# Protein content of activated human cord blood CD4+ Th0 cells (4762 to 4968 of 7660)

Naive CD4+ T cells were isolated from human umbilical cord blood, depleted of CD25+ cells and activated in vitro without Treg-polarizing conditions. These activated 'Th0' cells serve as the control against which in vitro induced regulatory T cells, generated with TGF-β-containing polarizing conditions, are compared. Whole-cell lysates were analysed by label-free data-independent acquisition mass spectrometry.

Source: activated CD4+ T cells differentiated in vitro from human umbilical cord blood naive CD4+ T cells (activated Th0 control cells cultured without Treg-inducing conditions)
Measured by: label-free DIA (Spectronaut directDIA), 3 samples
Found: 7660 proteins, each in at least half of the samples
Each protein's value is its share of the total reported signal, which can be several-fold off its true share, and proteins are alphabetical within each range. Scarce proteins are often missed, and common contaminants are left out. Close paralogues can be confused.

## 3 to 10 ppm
symbol,protein id
ABHD3,Q8WU67
ACO1,P21399
ACP6,Q9NPH0
ACYP1,P07311
ADISSP,Q9GZN8
AGAP2,Q99490
AGL,P35573
AGTRAP,Q6RW13
ALKBH1,Q13686
ANAPC16,Q96DE5
ANKH,Q9HCJ1
APLF,Q8IW19
ARFGEF2,Q9Y6D5
ATP8A1,Q9Y2Q0
ATR,Q13535
AVL9,Q8NBF6
B4GALT4,O60513
BCORL1,Q5H9F3
BET1,O15155
BICRA,Q9NZM4
BLTP1,Q2LD37
BLZF1,Q9H2G9
BOLA3,Q53S33
BRCA2,P51587
BSCL2,Q96G97
BTF3,P20290
C15orf40,Q8WUR7
C16orf54,Q6UWD8
C19orf25,Q9UFG5
C6orf47,O95873
CARS1,P49589
CCDC50,Q8IVM0
CCDC93,Q567U6
CCNC,P24863
CCNQ,Q8N1B3
CCSAP,Q6IQ19
CDK11A,Q9UQ88
CEP41,Q9BYV8
CIAPIN1,Q6FI81
CIT,O14578
CLCN3,P51790
CNBP,P62633
COPS3,Q9UNS2
CREM,Q03060
CTPS2,Q9NRF8
DCAF1,Q9Y4B6
DCK,P27707
DCTN4,Q9UJW0
DGCR8,Q8WYQ5
DPY19L1,Q2PZI1
DYRK1A,Q13627
EBAG9,O00559
ECPAS,Q5VYK3
EIF1,P41567
EIF2AK4,Q9P2K8
ELK4,P28324
EML3,Q32P44
EXOC4,Q96A65
EZH1,Q92800
FAM8A1,Q9UBU6
FRYL,O94915
GABPA,Q06546
GALE,Q14376
GBE1,Q04446
GCA,P28676
GCH1,P30793
GIT1,Q9Y2X7
GIT2,Q14161
GMPPA,Q96IJ6
GPR107,Q5VW38
GSK3B,P49841
GSTZ1,O43708
H1-6,P22492
HEXIM1,O94992
HGH1,Q9BTY7
HMGN3,Q15651
HPS6,Q86YV9
IL12RB1,P42701
ING4,Q9UNL4
IPO8,O15397
ITK,Q08881
ITPRID2,P28290
ITPRIPL1,Q6GPH6
IVNS1ABP,Q9Y6Y0
JAM3,Q9BX67
JPH1,Q9HDC5
KDM5D,Q9BY66
KIF14,Q15058
KIFBP,Q96EK5
KLC1,Q07866
KLHDC4,Q8TBB5
LAX1,Q8IWV1
LMAN2L,Q9H0V9
LMBRD2,Q68DH5
LRRC41,Q15345
LZIC,Q8WZA0
MAFF,Q9ULX9
MAP1S,Q66K74
MAP7D3,Q8IWC1
MARCHF6,O60337
MCMBP,Q9BTE3
MED18,Q9BUE0
MED26,O95402
METTL16,Q86W50
METTL17,Q9H7H0
METTL3,Q86U44
MFSD8,Q8NHS3
MGMT,P16455
MGRN1,O60291
MPPE1,Q53F39
MSL2,Q9HCI7
MTRF1,O75570
NAA40,Q86UY6
NACC1,Q96RE7
NCDN,Q9UBB6
NCK2,O43639
NDRG3,Q9UGV2
NFATC3,Q12968
NPIPB5/NPIPB4/NPIPB12/…,A8MRT5
NTMT1,Q9BV86
OPTN,Q96CV9
OTULIN,Q96BN8
PCED1B,Q96HM7
PDCD2,Q16342
PDCL3,Q9H2J4
PDK2,Q15119
PDLIM7,Q9NR12
PEDS1,A5PLL7
PEX12,O00623
PEX5,P50542
PIGA,P37287
PIK3CD,O00329
PIK3CG,P48736
PIK3IP1,Q96FE7
PIK3R1,P27986
PITPNM1,O00562
PNISR,Q8TF01
POFUT2,Q9Y2G5
POLR2D,O15514
PPP2R1B,P30154
PRRT3,Q5FWE3
PSPH,P78330
PTK2B,Q14289
PTPN23,Q9H3S7
PWWP2A,Q96N64
RABGGTA,Q92696
RANBP3,Q9H6Z4
RASA3,Q14644
RING1,Q06587
RINT1,Q6NUQ1
RNASET2,O00584
RNF114,Q9Y508
RNF121,Q9H920
SETD3,Q86TU7
SFXN5,Q8TD22
SIRT5,Q9NXA8
SKAP1,Q86WV1
SKIC2,Q15477
SLC16A7,O60669
SLC25A23,Q9BV35
SLC30A1,Q9Y6M5
SLC35B3,Q9H1N7
SMARCAL1,Q9NZC9
SNX14,Q9Y5W7
SNX6,Q9UNH7
SPICE1,Q8N0Z3
SREBF1,P36956
SREBF2,Q12772
STAM,Q92783
STAMBPL1,Q96FJ0
SUMF1,Q8NBK3
TACC3,Q9Y6A5
TADA3,O75528
TAOK3,Q9H2K8
TBCD,Q9BTW9
TDP1,Q9NUW8
TEP1,Q99973
TFE3,P19532
TFPT,P0C1Z6
THOP1,P52888
TIAM1,Q13009
TIMM10B,Q9Y5J6
TMC6,Q7Z403
TMEM242,Q9NWH2
TMEM243,Q9BU79
TNFSF4,P23510
TOP3B,O95985
TRAV12-1,A0A0B4J245
TRIM13,O60858
TRIP4,Q15650
TRPM7,Q96QT4
TRUB1,Q8WWH5
TSR3,Q9UJK0
TUBGCP4,Q9UGJ1
TXNRD1,Q16881
UBE2S,Q16763
UBL4A,P11441
WASHC2A,Q641Q2
WDR25,Q64LD2
ZBTB4,Q9P1Z0
ZDHHC12,Q96GR4
ZDHHC5,Q9C0B5
ZEB1,P37275
ZNF131,P52739
ZNF276,Q8N554
ZNF524,Q96C55
ZNF668,Q96K58